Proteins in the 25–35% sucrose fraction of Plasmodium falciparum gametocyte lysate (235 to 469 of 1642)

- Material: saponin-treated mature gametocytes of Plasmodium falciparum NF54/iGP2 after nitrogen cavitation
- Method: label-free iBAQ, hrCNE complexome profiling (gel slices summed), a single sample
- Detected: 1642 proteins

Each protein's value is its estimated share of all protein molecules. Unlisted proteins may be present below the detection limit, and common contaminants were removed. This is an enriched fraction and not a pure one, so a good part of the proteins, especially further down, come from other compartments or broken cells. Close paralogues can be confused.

| gene | description | amount (%) |
| --- | --- | --- |
| PF3D7_0608700 | T-complex protein 1 subunit zeta | 0.04 |
| PF3D7_0504900 | PPPDE domain-containing protein | 0.04 |
| PF3D7_0606800 | VFT protein | 0.04 |
| PMI | Plasmepsin I | 0.039 |
| PF3D7_1428300 | Proliferation-associated protein 2g4, putative | 0.039 |
| ERD2 | ER lumen protein-retaining receptor | 0.039 |
| PF3D7_1237400 | Hydrolase, putative | 0.039 |
| PF3D7_1108400 | Casein kinase 2, alpha subunit | 0.039 |
| PF3D7_1209200 | U6 snRNA-associated Sm-like protein LSm7, putative | 0.039 |
| PF3D7_1308300 | 40S ribosomal protein S27 | 0.039 |
| PF3D7_0616800 | Malate:quinone oxidoreductase | 0.039 |
| PF3D7_0320300 | T-complex protein 1 subunit epsilon | 0.038 |
| PF3D7_0628300.1 | Choline/ethanolaminephosphotransferase, putative | 0.038 |
| PF3D7_1468700 | RNA helicase | 0.038 |
| PF3D7_1345700 | Isocitrate dehydrogenase | 0.038 |
| PF3D7_0730400 | IMP1-like protein, putative | 0.037 |
| coxI | Cytochrome b | 0.037 |
| PF3D7_1111500 | Acylphosphatase | 0.037 |
| PF3D7_0823900 | Dicarboxylate/tricarboxylate carrier | 0.037 |
| PF3D7_0824400 | Nucleoside transporter 2 | 0.036 |
| PF3D7_0106100 | V-type proton ATPase subunit C | 0.036 |
| PF3D7_1248500 | Bax inhibitor 1, putative | 0.036 |
| PF3D7_0417200 | Bifunctional dihydrofolate reductase-thymidylate synthase | 0.036 |
| PF3D7_1306600 | V-type proton ATPase subunit H | 0.036 |
| PF3D7_0212300 | Eukaryotic peptide chain release factor subunit 1 | 0.036 |
| PF3D7_1215000 | Thioredoxin peroxidase 2 | 0.035 |
| PF3D7_1430800 | PhIL1 interacting protein PIP3 | 0.035 |
| PF3D7_1117700 | GTP-binding nuclear protein | 0.035 |
| PF3D7_1443900 | Heat shock protein 90, putative | 0.035 |
| PF3D7_1116500 | Folate transporter 2 | 0.035 |
| PF3D7_0915400 | Probable ATP-dependent 6-phosphofructokinase | 0.035 |
| PF3D7_1212000 | Glutathione peroxidase | 0.034 |
| PF3D7_0810500 | Protein phosphatase PPM7, putative | 0.034 |
| PMII | Plasmepsin II | 0.034 |
| PF3D7_1022500 | Citrate synthase | 0.034 |
| PF3D7_1453300 | Yos1-like protein, putative | 0.034 |
| PF3D7_1140200 | Histone chaperone domain-containing protein | 0.034 |
| PF3D7_1006800 | Single-strand telomeric DNA-binding protein GBP2, putative | 0.034 |
| PF3D7_1424100 | 60S ribosomal protein L5, putative | 0.034 |
| PF3D7_1129100 | Parasitophorous vacuolar protein 1 | 0.034 |
| PF3D7_1139900 | ER membrane protein complex subunit 8, putative | 0.033 |
| PF3D7_0520000 | 40S ribosomal protein S9, putative | 0.033 |
| PF3D7_0919400 | Protein disulfide isomerase | 0.033 |
| PF3D7_1218800 | Secreted ookinete protein, putative | 0.033 |
| PF3D7_0219100 | Saccharopine dehydrogenase, putative | 0.033 |
| PF3D7_0501500 | Rhoptry-associated protein 3 | 0.033 |
| pdx1 | Pyridoxal 5'-phosphate synthase subunit Pdx1 | 0.032 |
| PF3D7_1413900 | DnaJ protein, putative | 0.032 |
| MAL3P3.19 | Large ribosomal subunit protein P2 | 0.032 |
| PF3D7_0516200 | 40S ribosomal protein S11 | 0.032 |
| PF3D7_1003500 | 40S ribosomal protein S20e, putative | 0.032 |
| PF3D7_0624000 | Phosphotransferase | 0.031 |
| PF3D7_1113300 | UDP-galactose transporter, putative | 0.031 |
| PF3D7_1130800 | Armadillo repeat protein PF16, putative | 0.03 |
| PCNA1 | Proliferating cell nuclear antigen 1 | 0.03 |
| PF3D7_0617800 | Histone H2A | 0.03 |
| PF3D7_1446900 | Glutaminyl-peptide cyclotransferase, putative | 0.03 |
| PF3D7_0723900 | RNA-binding protein, putative | 0.029 |
| PF3D7_1438100 | Translocation protein SEC62 | 0.029 |
| PF3D7_0303400 | Palmitoyltransferase | 0.029 |
| PF3D7_0915700 | Cytochrome c oxidase subunit ApiCOX30, putative | 0.029 |
| PF3D7_0614500 | 60S ribosomal protein L19 | 0.029 |
| PF3D7_1462700 | Cytochrome c1, putative | 0.029 |
| PF3D7_1034900 | Methionine--tRNA ligase | 0.029 |
| CRT | Chloroquine resistance transporter | 0.029 |
| PF3D7_1029400 | LEM3/CDC50 family protein, putative | 0.029 |
| CK1 | Casein kinase I | 0.029 |
| PF3D7_0422400 | 40S ribosomal protein S19 | 0.028 |
| PF3D7_0904400 | Signal peptidase complex subunit 3, putative | 0.028 |
| PF3D7_0708800 | Heat shock protein 110 | 0.028 |
| PF3D7_0309100 | Uncharacterized protein | 0.027 |
| PF3D7_0622600 | Cytochrome b-c1 complex subunit 9, putative | 0.027 |
| PF3D7_0206700 | Adenylosuccinate lyase | 0.027 |
| PF3D7_1116800 | Heat shock protein 101 | 0.027 |
| PF3D7_1216200 | Glycerol-3-phosphate dehydrogenase | 0.027 |
| PF3D7_0104200 | StAR-related lipid transfer protein | 0.027 |
| PF3D7_1205600 | Tetratricopeptide repeat protein, putative | 0.027 |
| PF3D7_0817900 | High mobility group protein B2 | 0.027 |
| PF3D7_0813900 | 40S ribosomal protein S16, putative | 0.026 |
| PF3D7_0214000 | T-complex protein 1 subunit theta | 0.026 |
| PF3D7_0608500 | Proteasome subunit alpha type-2, putative | 0.026 |
| PF3D7_1209700 | Transmembrane protein | 0.026 |
| PF3D7_0727400 | Proteasome subunit alpha type | 0.026 |
| PF3D7_0316800 | 40S ribosomal protein S15A, putative | 0.026 |
| PF3D7_0817800 | Uncharacterized protein | 0.026 |
| MAL3P3.6 | T-complex protein 1 subunit eta | 0.025 |
| PF3D7_1137300 | CLPTM1 domain-containing protein, putative | 0.025 |
| PF3D7_1454700 | 6-phosphogluconate dehydrogenase, decarboxylating | 0.025 |
| PF3D7_1439600 | Cytochrome c oxidase subunit ApiCOX26, putative | 0.025 |
| PF3D7_0722700 | Uncharacterized protein | 0.025 |
| PF3D7_0618200 | Uncharacterized protein | 0.025 |
| PF3D7_1474900 | Trailer hitch homolog, putative | 0.025 |
| PF3D7_0610400 | Histone H3 | 0.025 |
| PF3D7_1229500 | T-complex protein 1 subunit gamma | 0.024 |
| PF3D7_0422300 | Tubulin alpha chain | 0.024 |
| PF3D7_1122700 | Uncharacterized protein | 0.024 |
| eIF2alpha | Eukaryotic translation initiation factor 2 subunit 1 | 0.024 |
| PF3D7_0613700 | Syntaxin-binding protein, putative | 0.024 |
| PF3D7_0317600 | 40S ribosomal protein S11, putative | 0.023 |
| PF3D7_0807500 | Proteasome subunit alpha type-6, putative | 0.023 |
| PF3D7_1302800 | 40S ribosomal protein S7 | 0.023 |
| PF3D7_1118000 | Uncharacterized protein | 0.023 |
| PF3D7_1474800 | Proteasome subunit alpha type-1, putative | 0.023 |
| PF3D7_1203900 | Ubiquitin-conjugating enzyme E2 | 0.023 |
| PF3D7_1008400 | 26S protease regulatory subunit 4, putative | 0.023 |
| PF3D7_1401300 | Epoxide hydrolase 2 | 0.023 |
| PF3D7_0306000 | Uncharacterized protein | 0.023 |
| PF3D7_0619400 | Cell division cycle protein 48 homologue, putative | 0.023 |
| PF3D7_0719600 | 60S ribosomal protein L11a, putative | 0.023 |
| PF3D7_1215300 | 10 kDa chaperonin | 0.023 |
| PF3D7_0217800 | 40S ribosomal protein S26 | 0.023 |
| PF3D7_1242700 | 40S ribosomal protein S17, putative | 0.023 |
| PF3D7_1214900 | Uncharacterized protein | 0.023 |
| TPI | Triosephosphate isomerase | 0.023 |
| PF3D7_1328300 | Uncharacterized protein | 0.022 |
| PF3D7_1320800 | Dihydrolipoyllysine-residue succinyltransferase | 0.022 |
| CDPK4 | Calcium-dependent protein kinase 4 | 0.022 |
| PF3D7_1127000 | Protein phosphatase, putative | 0.022 |
| PFS12P | Surface protein P12p | 0.022 |
| PF3D7_0209800 | ATP-dependent RNA helicase UAP56 | 0.022 |
| PF3D7_0524000 | Karyopherin beta | 0.022 |
| PF3D7_1421200 | 40S ribosomal protein S25 | 0.022 |
| PF3D7_0530200 | Phosphoenolpyruvate/phosphate translocator | 0.022 |
| PF3D7_1118500 | Nucleolar protein 56, putative | 0.022 |
| PF3D7_0517300 | Serine/arginine-rich splicing factor 1 | 0.022 |
| PF3D7_1410600 | Protein-synthesizing GTPase | 0.022 |
| PF3D7_1033200 | Early transcribed membrane protein 10.2 | 0.022 |
| PF3D7_1409800 | CUGBP Elav-like family member 2, putative | 0.022 |
| PF3D7_1010300 | Succinate dehydrogenase subunit 4, putative | 0.021 |
| PF3D7_1441200 | 60S ribosomal protein L1, putative | 0.021 |
| PF3D7_0320800 | ATP-dependent RNA helicase DDX6 | 0.021 |
| PF3D7_0114000 | Exported protein family 1 | 0.021 |
| RPS12 | Small ribosomal subunit protein eS12 | 0.021 |
| PF3D7_1466300 | 26S proteasome regulatory subunit RPN2, putative | 0.021 |
| PF3D7_1463500 | Fam-a protein | 0.021 |
| PF3D7_1124000 | Endoplasmic reticulum oxidoreductin, putative | 0.021 |
| PF3D7_1309800 | Myb-like domain-containing protein | 0.021 |
| PF3D7_0217100 | ATP synthase subunit alpha | 0.021 |
| PF3D7_1371900 | Uncharacterized protein | 0.021 |
| PF3D7_1345300 | Uncharacterized protein | 0.021 |
| PF3D7_0810300 | Protein phosphatase PPM5, putative | 0.021 |
| APP | Aminopeptidase P | 0.02 |
| PF3D7_1109900 | 60S ribosomal protein L36 | 0.02 |
| PF3D7_1470900 | Proteasome subunit beta | 0.02 |
| PF3D7_1338300 | Elongation factor 1-gamma, putative | 0.02 |
| PF3D7_0719200 | NIMA related kinase 4 | 0.02 |
| PF3D7_1121000 | Palmitoyltransferase | 0.02 |
| PF3D7_1114100.1 | Rhomboid-like protease | 0.02 |
| PF3D7_0314100.1 | Vesicle transport v-SNARE protein, putative | 0.02 |
| SODB | Superoxide dismutase [Fe] | 0.02 |
| PF3D7_1403700 | Translocation associated membrane protein, putative | 0.02 |
| PMRT1 | Plasma membrane resident transporter 1 | 0.02 |
| PF3D7_1451800 | Sortilin | 0.019 |
| PF3D7_1310500 | ER membrane protein complex subunit 7, putative | 0.019 |
| AK2 | Adenylate kinase 2 | 0.019 |
| PF3D7_0618600 | Rhomboid protease ROM10 | 0.019 |
| PF3D7_1347400 | Uncharacterized protein | 0.019 |
| PF3D7_1224300 | Polyadenylate-binding protein | 0.019 |
| PF3D7_0311800 | ATP synthase F0 subunit d-like protein, putative | 0.019 |
| PF3D7_1104100 | Syntaxin, Qa-SNARE family | 0.019 |
| PF3D7_0110700 | Chromatin assembly factor 1 protein WD40 domain, putative | 0.019 |
| PF3D7_0502400 | Merozoite surface protein 8 | 0.019 |
| PF3D7_0303900 | Phosphatidylethanolamine-binding protein, putative | 0.019 |
| PF3D7_1103700 | Casein kinase II subunit beta | 0.019 |
| PF3D7_0813200 | CS domain protein, putative | 0.018 |
| PF3D7_1338200 | 60S ribosomal protein L6, putative | 0.018 |
| RhopH3 | High molecular weight rhoptry protein 3 | 0.018 |
| PF3D7_1120100 | Phosphoglycerate mutase | 0.018 |
| PF3D7_1408600 | 40S ribosomal protein S8 | 0.018 |
| PF3D7_0414900 | Armadillo-domain containing rhoptry protein | 0.018 |
| PF3D7_1437200 | Ribonucleoside-diphosphate reductase | 0.018 |
| PF3D7_1126000 | Threonine--tRNA ligase | 0.018 |
| PF3D7_0211800 | Asparagine--tRNA ligase | 0.018 |
| PF3D7_1309100 | 60S ribosomal protein L24, putative | 0.018 |
| PF3D7_0717700 | Serine--tRNA ligase | 0.018 |
| PF3D7_1353800 | Proteasome subunit alpha type | 0.018 |
| PF3D7_0805000 | Alpha/beta hydrolase, putative | 0.018 |
| PF3D7_1027800 | 60S ribosomal protein L3 | 0.017 |
| PF3D7_0605900 | Elongation of fatty acids protein | 0.017 |
| PF3D7_0811200 | ER membrane protein complex subunit 1 | 0.017 |
| PF3D7_0104800 | Novel putative transporter 1, putative | 0.017 |
| LAP | Leucine aminopeptidase | 0.017 |
| PF3D7_0904700 | Bacterial histone-like protein | 0.017 |
| PF3D7_1222100 | Uncharacterized protein | 0.017 |
| PF3D7_1017500 | Myosin essential light chain ELC | 0.017 |
| PF3D7_0307200 | 60S ribosomal protein L7, putative | 0.017 |
| PF3D7_1215900 | Serpentine receptor, putative | 0.017 |
| PF3D7_0820700 | Oxoglutarate dehydrogenase (succinyl-transferring) | 0.016 |
| PF3D7_0501300 | Skeleton-binding protein 1 | 0.016 |
| PF3D7_0920800 | Inosine-5-monophosphate dehydrogenase | 0.016 |
| PF3D7_1212500 | Glycerol-3-phosphate 1-O-acyltransferase | 0.016 |
| PF3D7_1342400 | Casein kinase II subunit beta | 0.016 |
| PF3D7_1143000 | Alpha/beta hydrolase, putative | 0.016 |
| PF3D7_1436300 | Translocon component PTEX150 | 0.015 |
| PF3D7_0702400 | Small exported membrane protein 1 | 0.015 |
| PF3D7_0206200 | Pantothenate transporter | 0.015 |
| PF3D7_1353900 | Proteasome subunit alpha type | 0.015 |
| PF3D7_1328100 | Proteasome subunit beta | 0.015 |
| PF3D7_0405600 | TMEM33 domain-containing protein, putative | 0.015 |
| PF3D7_1202100.1 | SRAP domain-containing protein, putative | 0.015 |
| PF3D7_1105400 | 40S ribosomal protein S4 | 0.015 |
| PF3D7_1442300 | tRNA import protein tRIP | 0.015 |
| PF3D7_0903100 | Protein RER1 | 0.015 |
| PF3D7_1134100 | Protein disulfide isomerase | 0.015 |
| PF3D7_1358800 | 40S ribosomal protein S15 | 0.015 |
| PF3D7_1248300 | BAP29/BAP31 transmembrane domain-containing protein | 0.015 |
| PF3D7_0102900 | Aspartate--tRNA ligase | 0.015 |
| MyoA | Myosin-A | 0.015 |
| PF3D7_0803800 | Proteasome subunit beta | 0.015 |
| PF3D7_1118900 | Uncharacterized protein | 0.015 |
| PF3D7_1460700 | 60S ribosomal protein L27 | 0.015 |
| PF3D7_0109400 | Tubulin-specific chaperone A | 0.014 |
| PF3D7_0523400 | DnaJ protein, putative | 0.014 |
| PF3D7_1103100 | 60S acidic ribosomal protein P1, putative | 0.014 |
| PF3D7_0934800 | cAMP-dependent protein kinase catalytic subunit | 0.014 |
| ISN1 | IMP-specific 5'-nucleotidase 1 | 0.014 |
| PF3D7_0317000 | Proteasome subunit alpha type-3, putative | 0.014 |
| PF3D7_0211200 | Ras-related protein Rab-5A | 0.014 |
| PF3D7_1340900 | Phosphate transporter | 0.014 |
| ALBA2 | DNA/RNA-binding protein ALBA2 | 0.014 |
| PF3D7_1141600 | Dolichol-phosphate mannosyltransferase subunit 1 | 0.014 |
| PFD0725c | ATPase ASNA1 homolog | 0.014 |
| PF3D7_1426100 | Nascent polypeptide-associated complex subunit beta | 0.014 |
| PF3D7_0219400.1 | Ribosome associated membrane protein RAMP4, putative | 0.014 |
| PF3D7_1362200 | RuvB-like helicase | 0.014 |
| PF3D7_0923900 | Polyadenylate-binding protein 2, putative | 0.014 |
| PF3D7_0715800 | Drug/metabolite transporter DMT1, putative | 0.014 |
| TRX1 | Thioredoxin 1 | 0.014 |
| PMT | Phosphoethanolamine N-methyltransferase | 0.014 |
| PF3D7_0317800 | 26S proteasome non-ATPase regulatory subunit 9, putative | 0.014 |
| PF3D7_0719700 | 40S ribosomal protein S10, putative | 0.014 |
| PF3D7_1238800 | Acyl-CoA synthetase | 0.013 |
| NCR1 | Niemann-Pick type C1-related protein | 0.013 |
| PF3D7_1322000 | Nucleoside-diphosphatase, putative | 0.013 |
| PF3D7_1354000 | Uncharacterized protein | 0.013 |